ATP-dependent RNA helicase DHX8 (I79_025978), Cricetulus griseus

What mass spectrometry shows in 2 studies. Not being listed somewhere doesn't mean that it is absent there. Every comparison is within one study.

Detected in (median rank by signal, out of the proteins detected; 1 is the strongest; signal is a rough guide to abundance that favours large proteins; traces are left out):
  CHO-K1 cells; rank 2000 of 5000 (2 studies, 1400 to 2600)
  CHO-K1GS cells; rank 3000 of 4700 (1 study)

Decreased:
  non-antibody-producing CHO-K1GS cells grown in shake-flask culture | stationary phase (168 h) vs exponential growth phase (96 h) | 1.6× (n=4)